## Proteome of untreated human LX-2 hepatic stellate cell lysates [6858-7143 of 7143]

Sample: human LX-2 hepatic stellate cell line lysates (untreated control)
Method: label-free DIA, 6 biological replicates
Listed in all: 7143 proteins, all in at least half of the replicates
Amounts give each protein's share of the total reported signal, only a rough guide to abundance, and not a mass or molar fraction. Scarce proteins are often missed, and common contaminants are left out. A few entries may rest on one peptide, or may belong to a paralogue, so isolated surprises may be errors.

{"rank": 6858, "symbol": "AP5M1", "abundance (ppm)": 2.9}
{"rank": 6859, "symbol": "CDCA2", "abundance (ppm)": 2.9}
{"rank": 6860, "symbol": "TTC39B", "abundance (ppm)": 2.9}
{"rank": 6861, "symbol": "TIE1", "abundance (ppm)": 2.9}
{"rank": 6862, "symbol": "TTC7A", "abundance (ppm)": 2.9}
{"rank": 6863, "symbol": "CARD11", "abundance (ppm)": 2.9}
{"rank": 6864, "symbol": "KANSL2", "abundance (ppm)": 2.9}
{"rank": 6865, "symbol": "HEMK2", "abundance (ppm)": 2.9}
{"rank": 6866, "symbol": "ALG3", "abundance (ppm)": 2.9}
{"rank": 6867, "symbol": "CCDC85B", "abundance (ppm)": 2.9}
{"rank": 6868, "symbol": "PLA2G12A", "abundance (ppm)": 2.9}
{"rank": 6869, "symbol": "CTDSPL", "abundance (ppm)": 2.8}
{"rank": 6870, "symbol": "SSH2", "abundance (ppm)": 2.8}
{"rank": 6871, "symbol": "ZNF579", "abundance (ppm)": 2.8}
{"rank": 6872, "symbol": "ARID4A", "abundance (ppm)": 2.8}
{"rank": 6873, "symbol": "GAN", "abundance (ppm)": 2.8}
{"rank": 6874, "symbol": "HERPUD1", "abundance (ppm)": 2.8}
{"rank": 6875, "symbol": "TRMU", "abundance (ppm)": 2.8}
{"rank": 6876, "symbol": "ZFAND1", "abundance (ppm)": 2.8}
{"rank": 6877, "symbol": "SLC8B1", "abundance (ppm)": 2.8}
{"rank": 6878, "symbol": "PNKD", "abundance (ppm)": 2.8}
{"rank": 6879, "symbol": "TAF2", "abundance (ppm)": 2.8}
{"rank": 6880, "symbol": "FURIN", "abundance (ppm)": 2.8}
{"rank": 6881, "symbol": "DGAT1", "abundance (ppm)": 2.8}
{"rank": 6882, "symbol": "HOXB6", "abundance (ppm)": 2.8}
{"rank": 6883, "symbol": "ARV1", "abundance (ppm)": 2.8}
{"rank": 6884, "symbol": "SARAF", "abundance (ppm)": 2.8}
{"rank": 6885, "symbol": "POLR3H", "abundance (ppm)": 2.8}
{"rank": 6886, "symbol": "MAMDC2", "abundance (ppm)": 2.7}
{"rank": 6887, "symbol": "ADAT1", "abundance (ppm)": 2.7}
{"rank": 6888, "symbol": "FAHD2B", "abundance (ppm)": 2.7}
{"rank": 6889, "symbol": "TRIM41", "abundance (ppm)": 2.7}
{"rank": 6890, "symbol": "TMEM101", "abundance (ppm)": 2.7}
{"rank": 6891, "symbol": "THAP11", "abundance (ppm)": 2.7}
{"rank": 6892, "symbol": "PAPOLG", "abundance (ppm)": 2.7}
{"rank": 6893, "symbol": "SEMA3B", "abundance (ppm)": 2.7}
{"rank": 6894, "symbol": "NOL7", "abundance (ppm)": 2.7}
{"rank": 6895, "symbol": "WDR83", "abundance (ppm)": 2.7}
{"rank": 6896, "symbol": "STON1", "abundance (ppm)": 2.7}
{"rank": 6897, "symbol": "SP110", "abundance (ppm)": 2.7}
{"rank": 6898, "symbol": "BCL9L", "abundance (ppm)": 2.7}
{"rank": 6899, "symbol": "LEPROT", "abundance (ppm)": 2.7}
{"rank": 6900, "symbol": "FYN", "abundance (ppm)": 2.7}
{"rank": 6901, "symbol": "MT1E", "abundance (ppm)": 2.7}
{"rank": 6902, "symbol": "GPBP1", "abundance (ppm)": 2.7}
{"rank": 6903, "symbol": "IFT172", "abundance (ppm)": 2.7}
{"rank": 6904, "symbol": "PACS2", "abundance (ppm)": 2.7}
{"rank": 6905, "symbol": "UTP6", "abundance (ppm)": 2.7}
{"rank": 6906, "symbol": "SLC9A1", "abundance (ppm)": 2.7}
{"rank": 6907, "symbol": "WASF3", "abundance (ppm)": 2.7}
{"rank": 6908, "symbol": "DCUN1D3", "abundance (ppm)": 2.6}
{"rank": 6909, "symbol": "HMGXB3", "abundance (ppm)": 2.6}
{"rank": 6910, "symbol": "VIL1", "abundance (ppm)": 2.6}
{"rank": 6911, "symbol": "RAB27B", "abundance (ppm)": 2.6}
{"rank": 6912, "symbol": "CYB5R2", "abundance (ppm)": 2.6}
{"rank": 6913, "symbol": "ROR1", "abundance (ppm)": 2.6}
{"rank": 6914, "symbol": "CSGALNACT2", "abundance (ppm)": 2.6}
{"rank": 6915, "symbol": "PRH1", "abundance (ppm)": 2.6}
{"rank": 6916, "symbol": "KDM1B", "abundance (ppm)": 2.6}
{"rank": 6917, "symbol": "CDH11", "abundance (ppm)": 2.6}
{"rank": 6918, "symbol": "NME4", "abundance (ppm)": 2.5}
{"rank": 6919, "symbol": "EVL", "abundance (ppm)": 2.5}
{"rank": 6920, "symbol": "P3H2", "abundance (ppm)": 2.5}
{"rank": 6921, "symbol": "LACC1", "abundance (ppm)": 2.5}
{"rank": 6922, "symbol": "EFNA5", "abundance (ppm)": 2.5}
{"rank": 6923, "symbol": "TMEM259", "abundance (ppm)": 2.5}
{"rank": 6924, "symbol": "SLC25A35", "abundance (ppm)": 2.5}
{"rank": 6925, "symbol": "ATP2B3", "abundance (ppm)": 2.5}
{"rank": 6926, "symbol": "CCM2", "abundance (ppm)": 2.5}
{"rank": 6927, "symbol": "SLC25A36", "abundance (ppm)": 2.5}
{"rank": 6928, "symbol": "FBXO38", "abundance (ppm)": 2.5}
{"rank": 6929, "symbol": "NFX1", "abundance (ppm)": 2.5}
{"rank": 6930, "symbol": "KPNA5", "abundance (ppm)": 2.5}
{"rank": 6931, "symbol": "C16orf87", "abundance (ppm)": 2.5}
{"rank": 6932, "symbol": "STXBP4", "abundance (ppm)": 2.5}
{"rank": 6933, "symbol": "SDC2", "abundance (ppm)": 2.4}
{"rank": 6934, "symbol": "CRACR2A", "abundance (ppm)": 2.4}
{"rank": 6935, "symbol": "PPP1R13B", "abundance (ppm)": 2.4}
{"rank": 6936, "symbol": "LAMA3", "abundance (ppm)": 2.4}
{"rank": 6937, "symbol": "KLHL20", "abundance (ppm)": 2.4}
{"rank": 6938, "symbol": "ALKBH1", "abundance (ppm)": 2.4}
{"rank": 6939, "symbol": "ANGPTL2", "abundance (ppm)": 2.4}
{"rank": 6940, "symbol": "ETV6", "abundance (ppm)": 2.4}
{"rank": 6941, "symbol": "SLC35F2", "abundance (ppm)": 2.4}
{"rank": 6942, "symbol": "SLC26A2", "abundance (ppm)": 2.4}
{"rank": 6943, "symbol": "CNEP1R1", "abundance (ppm)": 2.4}
{"rank": 6944, "symbol": "CENPP", "abundance (ppm)": 2.4}
{"rank": 6945, "symbol": "RSAD1", "abundance (ppm)": 2.4}
{"rank": 6946, "symbol": "MT1F", "abundance (ppm)": 2.4}
{"rank": 6947, "symbol": "DENND4B", "abundance (ppm)": 2.3}
{"rank": 6948, "symbol": "CASP10", "abundance (ppm)": 2.3}
{"rank": 6949, "symbol": "SUN1", "abundance (ppm)": 2.3}
{"rank": 6950, "symbol": "GARRE1", "abundance (ppm)": 2.3}
{"rank": 6951, "symbol": "FCGRT", "abundance (ppm)": 2.3}
{"rank": 6952, "symbol": "A0A1B0GUL7", "abundance (ppm)": 2.3}
{"rank": 6953, "symbol": "RBL2", "abundance (ppm)": 2.3}
{"rank": 6954, "symbol": "OXNAD1", "abundance (ppm)": 2.3}
{"rank": 6955, "symbol": "ABCB6", "abundance (ppm)": 2.3}
{"rank": 6956, "symbol": "PTPN13", "abundance (ppm)": 2.3}
{"rank": 6957, "symbol": "NOC3L", "abundance (ppm)": 2.3}
{"rank": 6958, "symbol": "ACP6", "abundance (ppm)": 2.3}
{"rank": 6959, "symbol": "SHROOM2", "abundance (ppm)": 2.3}
{"rank": 6960, "symbol": "PRR12", "abundance (ppm)": 2.3}
{"rank": 6961, "symbol": "RPUSD3", "abundance (ppm)": 2.2}
{"rank": 6962, "symbol": "CHTF8", "abundance (ppm)": 2.2}
{"rank": 6963, "symbol": "RNF170", "abundance (ppm)": 2.2}
{"rank": 6964, "symbol": "GALNT12", "abundance (ppm)": 2.2}
{"rank": 6965, "symbol": "RAB11A", "abundance (ppm)": 2.2}
{"rank": 6966, "symbol": "IPMK", "abundance (ppm)": 2.2}
{"rank": 6967, "symbol": "RFNG", "abundance (ppm)": 2.2}
{"rank": 6968, "symbol": "WEE1", "abundance (ppm)": 2.2}
{"rank": 6969, "symbol": "NRG1", "abundance (ppm)": 2.2}
{"rank": 6970, "symbol": "GK2", "abundance (ppm)": 2.2}
{"rank": 6971, "symbol": "SSBP2", "abundance (ppm)": 2.2}
{"rank": 6972, "symbol": "MDFIC", "abundance (ppm)": 2.2}
{"rank": 6973, "symbol": "THSD4", "abundance (ppm)": 2.2}
{"rank": 6974, "symbol": "PPM1E", "abundance (ppm)": 2.2}
{"rank": 6975, "symbol": "EIF4EBP2", "abundance (ppm)": 2.1}
{"rank": 6976, "symbol": "GON4L", "abundance (ppm)": 2.1}
{"rank": 6977, "symbol": "FBXL3", "abundance (ppm)": 2.1}
{"rank": 6978, "symbol": "BARD1", "abundance (ppm)": 2.1}
{"rank": 6979, "symbol": "EFNB3", "abundance (ppm)": 2.1}
{"rank": 6980, "symbol": "SIN3B", "abundance (ppm)": 2.1}
{"rank": 6981, "symbol": "POLR3D", "abundance (ppm)": 2.1}
{"rank": 6982, "symbol": "ARHGAP26", "abundance (ppm)": 2.1}
{"rank": 6983, "symbol": "PIMREG", "abundance (ppm)": 2.1}
{"rank": 6984, "symbol": "ACER3", "abundance (ppm)": 2.1}
{"rank": 6985, "symbol": "ZFYVE9", "abundance (ppm)": 2.1}
{"rank": 6986, "symbol": "KBTBD2", "abundance (ppm)": 2.1}
{"rank": 6987, "symbol": "PBX3", "abundance (ppm)": 2.1}
{"rank": 6988, "symbol": "MANEA", "abundance (ppm)": 2}
{"rank": 6989, "symbol": "C1RL", "abundance (ppm)": 2}
{"rank": 6990, "symbol": "ASS1", "abundance (ppm)": 2}
{"rank": 6991, "symbol": "SLC17A5", "abundance (ppm)": 2}
{"rank": 6992, "symbol": "BCL2L11", "abundance (ppm)": 2}
{"rank": 6993, "symbol": "SESN1", "abundance (ppm)": 2}
{"rank": 6994, "symbol": "SCAND1", "abundance (ppm)": 2}
{"rank": 6995, "symbol": "VANGL1", "abundance (ppm)": 2}
{"rank": 6996, "symbol": "ATXN1", "abundance (ppm)": 2}
{"rank": 6997, "symbol": "IFIH1", "abundance (ppm)": 2}
{"rank": 6998, "symbol": "RLIM", "abundance (ppm)": 2}
{"rank": 6999, "symbol": "PJA1", "abundance (ppm)": 1.9}
{"rank": 7000, "symbol": "GPSM3", "abundance (ppm)": 1.9}
{"rank": 7001, "symbol": "ELSPBP1", "abundance (ppm)": 1.9}
{"rank": 7002, "symbol": "GATAD1", "abundance (ppm)": 1.9}
{"rank": 7003, "symbol": "FANCA", "abundance (ppm)": 1.9}
{"rank": 7004, "symbol": "LTBP1", "abundance (ppm)": 1.9}
{"rank": 7005, "symbol": "CIBAR1", "abundance (ppm)": 1.9}
{"rank": 7006, "symbol": "KHK", "abundance (ppm)": 1.9}
{"rank": 7007, "symbol": "ZNF770", "abundance (ppm)": 1.9}
{"rank": 7008, "symbol": "ST3GAL1", "abundance (ppm)": 1.9}
{"rank": 7009, "symbol": "ZKSCAN1", "abundance (ppm)": 1.9}
{"rank": 7010, "symbol": "MTRF1L", "abundance (ppm)": 1.9}
{"rank": 7011, "symbol": "CALHM5", "abundance (ppm)": 1.9}
{"rank": 7012, "symbol": "MT-CO3", "abundance (ppm)": 1.8}
{"rank": 7013, "symbol": "DNAJB5", "abundance (ppm)": 1.8}
{"rank": 7014, "symbol": "NFRKB", "abundance (ppm)": 1.8}
{"rank": 7015, "symbol": "QSER1", "abundance (ppm)": 1.8}
{"rank": 7016, "symbol": "TRAK2", "abundance (ppm)": 1.8}
{"rank": 7017, "symbol": "CCDC77", "abundance (ppm)": 1.8}
{"rank": 7018, "symbol": "PROS1", "abundance (ppm)": 1.8}
{"rank": 7019, "symbol": "USP30", "abundance (ppm)": 1.8}
{"rank": 7020, "symbol": "ERBB2", "abundance (ppm)": 1.8}
{"rank": 7021, "symbol": "CGN", "abundance (ppm)": 1.7}
{"rank": 7022, "symbol": "COQ5", "abundance (ppm)": 1.7}
{"rank": 7023, "symbol": "TNFRSF10D", "abundance (ppm)": 1.7}
{"rank": 7024, "symbol": "FREM2", "abundance (ppm)": 1.7}
{"rank": 7025, "symbol": "CEP350", "abundance (ppm)": 1.7}
{"rank": 7026, "symbol": "CEP85", "abundance (ppm)": 1.7}
{"rank": 7027, "symbol": "RPP25", "abundance (ppm)": 1.7}
{"rank": 7028, "symbol": "KIF20B", "abundance (ppm)": 1.7}
{"rank": 7029, "symbol": "DCAF5", "abundance (ppm)": 1.7}
{"rank": 7030, "symbol": "KHDC4", "abundance (ppm)": 1.7}
{"rank": 7031, "symbol": "CITED2", "abundance (ppm)": 1.7}
{"rank": 7032, "symbol": "MEGF9", "abundance (ppm)": 1.7}
{"rank": 7033, "symbol": "HMGN4", "abundance (ppm)": 1.7}
{"rank": 7034, "symbol": "RMND5B", "abundance (ppm)": 1.7}
{"rank": 7035, "symbol": "RAD54L", "abundance (ppm)": 1.7}
{"rank": 7036, "symbol": "SBF2", "abundance (ppm)": 1.6}
{"rank": 7037, "symbol": "BMPR1A", "abundance (ppm)": 1.6}
{"rank": 7038, "symbol": "LIN7A", "abundance (ppm)": 1.6}
{"rank": 7039, "symbol": "IFT46", "abundance (ppm)": 1.6}
{"rank": 7040, "symbol": "MUL1", "abundance (ppm)": 1.6}
{"rank": 7041, "symbol": "SPATA2", "abundance (ppm)": 1.6}
{"rank": 7042, "symbol": "TROAP", "abundance (ppm)": 1.6}
{"rank": 7043, "symbol": "SHB", "abundance (ppm)": 1.6}
{"rank": 7044, "symbol": "COQ10A", "abundance (ppm)": 1.6}
{"rank": 7045, "symbol": "TRIM36", "abundance (ppm)": 1.6}
{"rank": 7046, "symbol": "SP3", "abundance (ppm)": 1.6}
{"rank": 7047, "symbol": "JADE1", "abundance (ppm)": 1.6}
{"rank": 7048, "symbol": "TNFRSF1B", "abundance (ppm)": 1.6}
{"rank": 7049, "symbol": "FABP3", "abundance (ppm)": 1.5}
{"rank": 7050, "symbol": "FIRRM", "abundance (ppm)": 1.5}
{"rank": 7051, "symbol": "MAPK4", "abundance (ppm)": 1.5}
{"rank": 7052, "symbol": "CLIP3", "abundance (ppm)": 1.5}
{"rank": 7053, "symbol": "TENT4A", "abundance (ppm)": 1.5}
{"rank": 7054, "symbol": "RTN4RL2", "abundance (ppm)": 1.5}
{"rank": 7055, "symbol": "DSTYK", "abundance (ppm)": 1.5}
{"rank": 7056, "symbol": "CDK3", "abundance (ppm)": 1.5}
{"rank": 7057, "symbol": "CCDC85A", "abundance (ppm)": 1.5}
{"rank": 7058, "symbol": "ACACB", "abundance (ppm)": 1.5}
{"rank": 7059, "symbol": "PIEZO1", "abundance (ppm)": 1.5}
{"rank": 7060, "symbol": "RHOJ", "abundance (ppm)": 1.5}
{"rank": 7061, "symbol": "INTS15", "abundance (ppm)": 1.5}
{"rank": 7062, "symbol": "CDC6", "abundance (ppm)": 1.5}
{"rank": 7063, "symbol": "FBLN7", "abundance (ppm)": 1.5}
{"rank": 7064, "symbol": "DVL3", "abundance (ppm)": 1.4}
{"rank": 7065, "symbol": "MBD4", "abundance (ppm)": 1.4}
{"rank": 7066, "symbol": "PDE1C", "abundance (ppm)": 1.4}
{"rank": 7067, "symbol": "NDUFA1", "abundance (ppm)": 1.4}
{"rank": 7068, "symbol": "C2CD2", "abundance (ppm)": 1.4}
{"rank": 7069, "symbol": "CLIP4", "abundance (ppm)": 1.4}
{"rank": 7070, "symbol": "MGAT5", "abundance (ppm)": 1.4}
{"rank": 7071, "symbol": "DDX51", "abundance (ppm)": 1.4}
{"rank": 7072, "symbol": "MFSD14B", "abundance (ppm)": 1.4}
{"rank": 7073, "symbol": "TCTA", "abundance (ppm)": 1.4}
{"rank": 7074, "symbol": "C1QL1", "abundance (ppm)": 1.3}
{"rank": 7075, "symbol": "IFT57", "abundance (ppm)": 1.3}
{"rank": 7076, "symbol": "ELL2", "abundance (ppm)": 1.3}
{"rank": 7077, "symbol": "ZKSCAN8", "abundance (ppm)": 1.3}
{"rank": 7078, "symbol": "B4GALT5", "abundance (ppm)": 1.3}
{"rank": 7079, "symbol": "ZC3H8", "abundance (ppm)": 1.3}
{"rank": 7080, "symbol": "FAM117B", "abundance (ppm)": 1.3}
{"rank": 7081, "symbol": "PCDH17", "abundance (ppm)": 1.3}
{"rank": 7082, "symbol": "NEK6", "abundance (ppm)": 1.3}
{"rank": 7083, "symbol": "PLEKHB2", "abundance (ppm)": 1.2}
{"rank": 7084, "symbol": "PIGO", "abundance (ppm)": 1.2}
{"rank": 7085, "symbol": "PHLDA3", "abundance (ppm)": 1.2}
{"rank": 7086, "symbol": "GAS2L3", "abundance (ppm)": 1.2}
{"rank": 7087, "symbol": "RBM45", "abundance (ppm)": 1.2}
{"rank": 7088, "symbol": "MANBAL", "abundance (ppm)": 1.2}
{"rank": 7089, "symbol": "KDELR2", "abundance (ppm)": 1.2}
{"rank": 7090, "symbol": "TMEM141", "abundance (ppm)": 1.2}
{"rank": 7091, "symbol": "GALNT4", "abundance (ppm)": 1.1}
{"rank": 7092, "symbol": "OXTR", "abundance (ppm)": 1.1}
{"rank": 7093, "symbol": "FAM193A", "abundance (ppm)": 1.1}
{"rank": 7094, "symbol": "SLC25A51", "abundance (ppm)": 1.1}
{"rank": 7095, "symbol": "MACROH2A2", "abundance (ppm)": 1.1}
{"rank": 7096, "symbol": "VCPKMT", "abundance (ppm)": 1}
{"rank": 7097, "symbol": "CPA1", "abundance (ppm)": 1}
{"rank": 7098, "symbol": "FOXO3", "abundance (ppm)": 1}
{"rank": 7099, "symbol": "XPC", "abundance (ppm)": 1}
{"rank": 7100, "symbol": "SFMBT1", "abundance (ppm)": 1}
{"rank": 7101, "symbol": "SLC35A3", "abundance (ppm)": 0.96}
{"rank": 7102, "symbol": "OCIAD2", "abundance (ppm)": 0.95}
{"rank": 7103, "symbol": "LTBP3", "abundance (ppm)": 0.95}
{"rank": 7104, "symbol": "DES", "abundance (ppm)": 0.94}
{"rank": 7105, "symbol": "BNIP3", "abundance (ppm)": 0.93}
{"rank": 7106, "symbol": "AMBRA1", "abundance (ppm)": 0.92}
{"rank": 7107, "symbol": "FBXW8", "abundance (ppm)": 0.92}
{"rank": 7108, "symbol": "EPHB1", "abundance (ppm)": 0.92}
{"rank": 7109, "symbol": "LRRC8D", "abundance (ppm)": 0.92}
{"rank": 7110, "symbol": "ABTB2", "abundance (ppm)": 0.91}
{"rank": 7111, "symbol": "KIFC3", "abundance (ppm)": 0.9}
{"rank": 7112, "symbol": "RIN3", "abundance (ppm)": 0.88}
{"rank": 7113, "symbol": "ZBTB17", "abundance (ppm)": 0.88}
{"rank": 7114, "symbol": "OPHN1", "abundance (ppm)": 0.82}
{"rank": 7115, "symbol": "RNF10", "abundance (ppm)": 0.82}
{"rank": 7116, "symbol": "LPAR1", "abundance (ppm)": 0.79}
{"rank": 7117, "symbol": "ZMYM1", "abundance (ppm)": 0.78}
{"rank": 7118, "symbol": "NOTCH3", "abundance (ppm)": 0.76}
{"rank": 7119, "symbol": "TMEM138", "abundance (ppm)": 0.74}
{"rank": 7120, "symbol": "PPP1R12B", "abundance (ppm)": 0.74}
{"rank": 7121, "symbol": "MPPE1", "abundance (ppm)": 0.72}
{"rank": 7122, "symbol": "SEC61A2", "abundance (ppm)": 0.68}
{"rank": 7123, "symbol": "EID1", "abundance (ppm)": 0.65}
{"rank": 7124, "symbol": "ATF6", "abundance (ppm)": 0.65}
{"rank": 7125, "symbol": "TCF4", "abundance (ppm)": 0.65}
{"rank": 7126, "symbol": "TMEM175", "abundance (ppm)": 0.65}
{"rank": 7127, "symbol": "IL11", "abundance (ppm)": 0.64}
{"rank": 7128, "symbol": "HLCS", "abundance (ppm)": 0.63}
{"rank": 7129, "symbol": "RPL37", "abundance (ppm)": 0.6}
{"rank": 7130, "symbol": "KRIT1", "abundance (ppm)": 0.5}
{"rank": 7131, "symbol": "SNAPC1", "abundance (ppm)": 0.49}
{"rank": 7132, "symbol": "USP36", "abundance (ppm)": 0.48}
{"rank": 7133, "symbol": "SUPT20H", "abundance (ppm)": 0.43}
{"rank": 7134, "symbol": "KDM5D", "abundance (ppm)": 0.32}
{"rank": 7135, "symbol": "E2F7", "abundance (ppm)": 0.32}
{"rank": 7136, "symbol": "UBR3", "abundance (ppm)": 0.31}
{"rank": 7137, "symbol": "ZNF106", "abundance (ppm)": 0.28}
{"rank": 7138, "symbol": "S1PR5", "abundance (ppm)": 0.21}
{"rank": 7139, "symbol": "MAP2K6", "abundance (ppm)": 0.2}
{"rank": 7140, "symbol": "ITGB1BP1", "abundance (ppm)": 0.2}
{"rank": 7141, "symbol": "TMEM39A", "abundance (ppm)": 0.18}
{"rank": 7142, "symbol": "PMS2P1", "abundance (ppm)": 0.17}
{"rank": 7143, "symbol": "CCDC28A", "abundance (ppm)": 0.17}